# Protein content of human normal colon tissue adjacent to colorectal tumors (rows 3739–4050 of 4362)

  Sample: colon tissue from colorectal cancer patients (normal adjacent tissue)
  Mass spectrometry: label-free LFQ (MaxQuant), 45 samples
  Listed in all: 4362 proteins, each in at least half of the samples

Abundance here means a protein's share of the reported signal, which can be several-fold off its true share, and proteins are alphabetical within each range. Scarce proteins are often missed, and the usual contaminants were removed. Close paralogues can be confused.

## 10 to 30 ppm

  ABCC4
  ABCF3
  ABHD12
  ACP3
  ACP5
  ADA2
  ADISSP
  ADNP
  ALDH1A3
  ALDH3A1
  ALG6
  ALG9
  ALOX15
  AMY2A
  ANKS1A
  AP1G2
  APOL1
  APOM
  ARAF
  ARAP1
  ARHGAP25
  ARSB
  ARSD
  ASNS
  ASPSCR1
  ATG16L1
  ATL2
  ATP2C1
  ATP6AP1
  ATP8A1
  ATP9A
  ATPAF1
  BAG2
  BCKDHB
  BMS1
  BOP1
  BRD4
  BST1
  BTAF1
  BUD31
  C4orf33
  CACNA2D1
  CCDC25
  CCNY
  CDH11
  CDK5
  CHCHD6
  CHL1
  CIAO3
  CLASP1
  CLIC5
  CMTR1
  CNOT3
  CNPY4
  COX15
  CRACR2A
  CSTF3
  CTNNBL1
  CTR9
  CTRC
  CYBRD1
  DDX41
  DEF6
  DENND10/DENND10P1
  DENND2D
  DHCR24
  DHRS9
  DIS3L2
  DNAAF5
  DOCK5
  DPY19L1
  DRAP1
  EARS2
  ECHDC3
  EEFSEC
  EIF2B3
  ELMO3
  ELP1
  ELP3
  EMILIN2
  ENDOG
  ERBIN
  ERGIC2
  EXOSC3
  EXOSC7
  EXOSC9
  F12
  F9
  FAAH
  FAM234A
  FBXL8
  FBXO22
  FCN3
  FGD4
  FMC1
  FOCAD
  FOLR2
  FRG1
  FUT8
  GADD45GIP1
  GATD1
  GCLM
  GDA
  GGACT
  GK/GK3
  GNL3
  GPKOW
  GRN
  GRWD1
  GSK3A
  GTF3C1
  GTF3C4
  GTPBP4
  HDAC6
  HMGA1
  HPGDS
  HTT
  IFIT5
  IGFALS
  IGFBP7
  IK
  IKBKB
  IMPACT
  INSR
  IPO4
  IPO8
  IRAG1
  IRF2BP1
  IRF6
  ISCA2
  ITGA7
  ITGB3
  ITPR1
  KDM3B
  KEAP1
  LARP4B
  LAS1L
  LBP
  LPGAT1
  LUZP1
  MAN1A2
  MAP2K4
  MARS2
  MEAK7
  MED1
  METTL3
  MFF
  MFGE8
  MNDA
  MOB4
  MPP7
  MRC2
  MROH1
  MRPL10
  MRPS15
  MRPS17
  MRPS18A
  MRPS21
  MRPS24
  MRPS33
  MSH6
  MUC12
  MYO1F
  NAA25
  NCK2
  NECAP1
  NELFA
  NEMF
  NGLY1
  NHSL3
  NLRX1
  NOC3L
  NOP9
  NOS2
  NRM
  NUB1
  NUDCD1
  NUDCD3
  NUP37
  NUP88
  NXPE1
  OAS1
  OAS3
  OLFML3
  OSBPL11
  PAM16
  PCBD2
  PCID2
  PCIF1
  PDE3A
  PDE6D
  PECR
  PELO
  PI4KA
  PIK3R1
  PKN2
  PLCD3
  PLIN1
  PLIN4
  PLPP1
  PLPP3
  PLTP
  PNPLA6
  POLR2J/POLR2J3/POLR2J2
  PPOX
  PPP1R12B
  PPP1R12C
  PRKCB
  PRPF38A
  PRPF38B
  PRRC2C
  PRSS8
  PSAT1
  PTGIS
  PUS7
  PWP2
  PXDN
  PYCR3
  QPCTL
  RAB43
  RAB4B
  RARRES1
  RARRES2
  RBBP9
  RBKS
  RBM26
  RBP5
  RBPMS
  RCN3
  RCOR1
  RFC4
  RHOT1
  RMC1
  RNASE1
  RNASE6
  RNF114
  RPF2
  RPP30
  RRM2B
  RTN4IP1
  SAFB2
  SAMD9
  SERPINB5
  SFXN2
  SLC12A7
  SLC27A3
  SLC33A1
  SLC4A1AP
  SMARCA2
  SMARCB1
  SMYD5
  SPARC
  SREK1
  SRSF5
  STAG1
  STARD5
  STBD1
  STK38L
  STRN4
  STX18
  STX3
  STX8
  STXBP1
  SYNE3
  SYNRG
  TACC1
  TBC1D17
  TERF2IP
  TEX10
  THG1L
  THNSL1
  THOC1
  THSD4
  TIMM17B
  TIMM8B
  TMEM45B
  TMF1
  TMOD1
  TMTC3
  TNPO2
  TOR1A
  TOR4A
  TP53RK
  TPK1
  TPRKB
  TRAPPC8
  TRIP12
  TRRAP
  TTC19
  UBE2O
  UBE3C
  UBL4A
  UBQLN4
  UEVLD
  USP4
  UTP3
  VAT1L
  VPS13A
  VPS53
  WASH3P/WASH2P/WASHC1
  WASHC3
  WDR12
  WDR26
  WDR43
  WTAP
  YIPF3
  YLPM1
  YY1
  ZDHHC13
  ZNF638
  ZPR1
  ZRANB2